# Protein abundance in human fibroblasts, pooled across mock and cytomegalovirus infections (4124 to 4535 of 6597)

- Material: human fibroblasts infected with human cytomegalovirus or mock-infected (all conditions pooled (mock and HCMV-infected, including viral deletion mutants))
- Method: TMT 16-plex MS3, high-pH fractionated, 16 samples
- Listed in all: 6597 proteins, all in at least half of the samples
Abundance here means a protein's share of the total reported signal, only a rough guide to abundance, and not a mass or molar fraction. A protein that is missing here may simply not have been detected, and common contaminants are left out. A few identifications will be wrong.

MRPL2: 35 ppm; TIA1: 35 ppm; NHLRC3: 35 ppm; NUP58: 35 ppm; EXOSC2: 35 ppm; CUL7: 35 ppm; MAK16: 35 ppm; FAT1: 35 ppm; PDK1: 35 ppm; MED27: 34 ppm; CAPN5: 34 ppm; APLP2: 34 ppm; WAC: 34 ppm; SNX17: 34 ppm; BBX: 34 ppm; TMEM209: 34 ppm; PPM1A: 34 ppm; MYO10: 34 ppm; BRK1: 34 ppm; LRCH1: 34 ppm; EZH2: 34 ppm; YBEY: 34 ppm; QRICH1: 34 ppm; DDX28: 34 ppm; MCAT: 34 ppm; TMT1A: 34 ppm; TELO2: 34 ppm; MRTFB: 34 ppm; GPAA1: 34 ppm; RMND5A: 34 ppm.
CVC2 from Human cytomegalovirus: 34 ppm; SRR: 34 ppm; GNB4: 34 ppm; AKAP10: 34 ppm; MCUB: 34 ppm; EML1: 34 ppm; KIF13A: 34 ppm; gM from Human cytomegalovirus: 34 ppm; PNISR: 34 ppm; C2orf49: 34 ppm; ZWILCH: 34 ppm; WDSUB1: 34 ppm; IER3IP1: 34 ppm; POLR1D: 34 ppm; AVEN: 34 ppm; GCFC2: 34 ppm; CNOT4: 34 ppm; TMA16: 34 ppm; INTS10: 34 ppm; NSMCE2: 34 ppm; CLCN7: 34 ppm; IPO13: 34 ppm; NBEA: 34 ppm; RIOK2: 34 ppm; STEEP1: 34 ppm; GTF2H2C: 34 ppm; CEP44: 34 ppm; TSSC4: 34 ppm; CCDC86: 33 ppm; DCN: 33 ppm.
WNK1: 33 ppm; TRO: 33 ppm; ARHGAP31: 33 ppm; UBL4A: 33 ppm; ACOX3: 33 ppm; KHDRBS3: 33 ppm; STRN4: 33 ppm; STBD1: 33 ppm; CFAP298: 33 ppm; PRTFDC1: 33 ppm; HMGN4: 33 ppm; FAS: 33 ppm; DNAAF5: 33 ppm; ZNF830: 33 ppm; TOP3B: 33 ppm; EAPP: 33 ppm; RALGAPA1: 33 ppm; KHDC4: 33 ppm; YY1: 33 ppm; POLD3: 33 ppm; CASP1: 33 ppm; KIDINS220: 33 ppm; MLLT1: 33 ppm; ECD: 33 ppm; MICOS10: 33 ppm; DNAJC5: 33 ppm; AGPAT5: 33 ppm; SP1: 33 ppm; UBL5: 33 ppm; RBM7: 33 ppm.
PRC1: 33 ppm; USP22: 33 ppm; UCKL1: 33 ppm; TSPYL5: 33 ppm; GTPBP6: 33 ppm; ZFAND1: 33 ppm; RABL2B: 33 ppm; MRPS2: 33 ppm; DCP1B: 33 ppm; CCNH: 33 ppm; MID1: 33 ppm; SNAPIN: 33 ppm; PRORP: 33 ppm; TIMM29: 33 ppm; SRGAP1: 33 ppm; CHCHD2: 33 ppm; MAP3K4: 33 ppm; NEDD4: 33 ppm; PPHLN1: 33 ppm; HDDC2: 33 ppm; POLA1: 33 ppm; MYEF2: 33 ppm; ACYP1: 33 ppm; MAST4: 33 ppm; TIMM10: 33 ppm; TAPBP: 33 ppm; IFI35: 33 ppm; MTIF3: 33 ppm; SLC7A1: 33 ppm; CUEDC2: 33 ppm.
PRNP: 33 ppm; PIK3R2: 33 ppm; DHX32: 33 ppm; RPE: 33 ppm; GSTM4: 33 ppm; GGPS1: 33 ppm; AVL9: 32 ppm; NDUFB7: 32 ppm; CCDC25: 32 ppm; RABEPK: 32 ppm; KCTD5: 32 ppm; HDHD5: 32 ppm; POLR1F: 32 ppm; DDA1: 32 ppm; UBXN7: 32 ppm; CERS2: 32 ppm; EIF2AK3: 32 ppm; TRMT61A: 32 ppm; TPD52: 32 ppm; C1orf52: 32 ppm; UL114 from Human cytomegalovirus: 32 ppm; CORO1A: 32 ppm; GHITM: 32 ppm; ZBTB7A: 32 ppm; DIP2C: 32 ppm; MBD3: 32 ppm; CCDC91: 32 ppm; LIMCH1: 32 ppm; LMOD1: 32 ppm; PAAF1: 32 ppm.
TAF6: 32 ppm; SNRPC: 32 ppm; HERPUD1: 32 ppm; ABHD16A: 32 ppm; PACS1: 32 ppm; FAM76B: 32 ppm; RPS6KA6: 32 ppm; CD47: 32 ppm; ENY2: 32 ppm; NCK2: 32 ppm; TRAPPC13: 32 ppm; ADD3: 32 ppm; CCDC50: 32 ppm; PLD3: 32 ppm; DIAPH3: 32 ppm; ARHGEF17: 32 ppm; SORBS1: 32 ppm; BECN1: 32 ppm; TTI1: 32 ppm; CAMK1D: 32 ppm; EPM2AIP1: 32 ppm; SLC25A10: 32 ppm; YEATS4: 32 ppm; ZNF330: 32 ppm; ARL2: 32 ppm; TBC1D2B: 32 ppm; SERF2: 31 ppm; MRPS26: 31 ppm; UL74 from Human cytomegalovirus: 31 ppm; GOSR1: 31 ppm.
GSTT2: 31 ppm; AMPD3: 31 ppm; RP2: 31 ppm; DHTKD1: 31 ppm; CNPY4: 31 ppm; TPBG: 31 ppm; RUFY3: 31 ppm; CRACD: 31 ppm; WASF1: 31 ppm; SEC61G: 31 ppm; SSH3: 31 ppm; NAB2: 31 ppm; ACADS: 31 ppm; AGPAT3: 31 ppm; KLC4: 31 ppm; MIEN1: 31 ppm; BSDC1: 31 ppm; SLC30A1: 31 ppm; PTPN9: 31 ppm; MTM1: 31 ppm; ZNFX1: 31 ppm; NDUFS7: 31 ppm; RBPJ: 31 ppm; OSBPL5: 31 ppm; WASHC3: 31 ppm; BAZ1A: 31 ppm; A8MVJ9 (Putative histone PARylation factor 1-like): 31 ppm; FAM107B: 31 ppm; GPS2: 31 ppm; H1-4: 31 ppm.
ACP2: 31 ppm; PPP2R5C: 31 ppm; ZHX2: 31 ppm; RFTN1: 31 ppm; PNPLA8: 31 ppm; SAP30: 31 ppm; ARMC10: 31 ppm; TIAM2: 31 ppm; UPRT: 31 ppm; TENT4B: 31 ppm; LYPLAL1: 31 ppm; CEBPG: 31 ppm; UL78 from Human cytomegalovirus: 31 ppm; GUSB: 30 ppm; SMC5: 30 ppm; ZNF280D: 30 ppm; NKIRAS2: 30 ppm; MICU2: 30 ppm; CDC123: 30 ppm; UQCC2: 30 ppm; SRC: 30 ppm; PDLIM2: 30 ppm; CACUL1: 30 ppm; MPHOSPH8: 30 ppm; RSL24D1: 30 ppm; MAP1LC3A: 30 ppm; PMM1: 30 ppm; INPP4B: 30 ppm; CHUK: 30 ppm; CFAP20: 30 ppm.
GET4: 30 ppm; PPP4R3B: 30 ppm; UBE2F: 30 ppm; RAB43: 30 ppm; UBE2R2: 30 ppm; NT5DC2: 30 ppm; NFYC: 30 ppm; WLS: 30 ppm; ARPIN: 30 ppm; EXOC6: 30 ppm; GAN: 30 ppm; DECR2: 30 ppm; ATP11C: 30 ppm; FUNDC2: 30 ppm; SPAG1: 30 ppm; C2CD5: 30 ppm; GNAQ: 30 ppm; RABGGTB: 30 ppm; RSRC2: 30 ppm; TUBG1: 30 ppm; FAR2: 30 ppm; HELZ2: 30 ppm; GPR107: 30 ppm; TLE3: 30 ppm; PPP1R3D: 30 ppm; ANKZF1: 30 ppm; SEC22A: 30 ppm; US12 from Human cytomegalovirus: 30 ppm; INTS3: 30 ppm; FADD: 30 ppm.
YIPF3: 30 ppm; PRSS23: 30 ppm; ITPRID2: 30 ppm; SCLY: 30 ppm; SLC39A7: 30 ppm; C1orf198: 30 ppm; INPP5K: 30 ppm; RING1: 30 ppm; CHMP2A: 30 ppm; DDHD2: 29 ppm; TSPO: 29 ppm; NME1: 29 ppm; PUM2: 29 ppm; INTS14: 29 ppm; DNAH2: 29 ppm; NFU1: 29 ppm; NECAP1: 29 ppm; RIPK2: 29 ppm; PRPF38A: 29 ppm; PNPLA6: 29 ppm; ABCC5: 29 ppm; GORAB: 29 ppm; FCHSD1: 29 ppm; TRAPPC3: 29 ppm; CASP8: 29 ppm; UL87 from Human cytomegalovirus: 29 ppm; NCBP3: 29 ppm; PRKD2: 29 ppm; ACTBL2: 29 ppm; HDAC6: 29 ppm.
ERICH1: 29 ppm; UL4 from Human cytomegalovirus: 29 ppm; GPR89A: 29 ppm; MRPL27: 29 ppm; MED29: 29 ppm; FBXO22: 29 ppm; RNF149: 29 ppm; TRAPPC9: 29 ppm; UBE2T: 29 ppm; CCDC117: 29 ppm; ATP1B1: 29 ppm; SLC25A20: 29 ppm; LIN54: 29 ppm; SCAPER: 29 ppm; CIC: 29 ppm; VMA22: 29 ppm; NXT1: 29 ppm; TMEM119: 29 ppm; POLR3D: 29 ppm; FDX1: 29 ppm; ECE1: 29 ppm; DGKH: 29 ppm; PRCP: 29 ppm; CDS2: 29 ppm; FAP: 29 ppm; HOOK2: 29 ppm; TTPAL: 29 ppm; TAX1BP3: 29 ppm; MRPL19: 29 ppm; CEP170B: 29 ppm.
HUS1: 29 ppm; INSR: 29 ppm; PRKAG2: 29 ppm; NSMCE1: 29 ppm; RCC1L: 29 ppm; AMDHD2: 29 ppm; RL10 from Human cytomegalovirus: 29 ppm; CBL: 29 ppm; PLEKHF2: 28 ppm; ITFG1: 28 ppm; ACD: 28 ppm; THOC7: 28 ppm; AP1S1: 28 ppm; PPP3CC: 28 ppm; VAMP3: 28 ppm; CDYL: 28 ppm; PRAF2: 28 ppm; MED4: 28 ppm; SH3D19: 28 ppm; PARVB: 28 ppm; CLN5: 28 ppm; HMCN1: 28 ppm; BRAF: 28 ppm; WDR74: 28 ppm; DCXR: 28 ppm; PRKCE: 28 ppm; ZGPAT: 28 ppm; SLC30A9: 28 ppm; ABCC4: 28 ppm; EMC10: 28 ppm.
SKIC2: 28 ppm; DAAM1: 28 ppm; BLOC1S1: 28 ppm; WIPF2: 28 ppm; MSRB3: 28 ppm; PVR: 28 ppm; TGS1: 28 ppm; ZNF280C: 28 ppm; ADPGK: 28 ppm; KIFAP3: 28 ppm; BST1: 28 ppm; YOD1: 28 ppm; NCS1: 28 ppm; GSDMD: 28 ppm; HINT3: 28 ppm; VMA12: 28 ppm; POLR2M: 28 ppm; RASSF1: 28 ppm; RMND1: 28 ppm; SCAMP2: 28 ppm; CIAO2B: 28 ppm; ATP5F1EP2: 28 ppm; MED8: 28 ppm; BLTP3A: 28 ppm; URB1: 28 ppm; PDSS2: 28 ppm; CCNT2: 28 ppm; PHKB: 27 ppm; C19orf53: 27 ppm; LCLAT1: 27 ppm.
FRG1: 27 ppm; INTS9: 27 ppm; TLK2: 27 ppm; DDX19A: 27 ppm; MX2: 27 ppm; MAP2K7: 27 ppm; LRRC42: 27 ppm; NCKIPSD: 27 ppm; RAB22A: 27 ppm; RALBP1: 27 ppm; NUDT4: 27 ppm; BRD1: 27 ppm; POLE3: 27 ppm; TANK: 27 ppm; HAUS3: 27 ppm; DDB2: 27 ppm; KIF2C: 27 ppm; ARHGAP12: 27 ppm; POT1: 27 ppm; TOPBP1: 27 ppm; TRIM24: 27 ppm; DPH2: 27 ppm.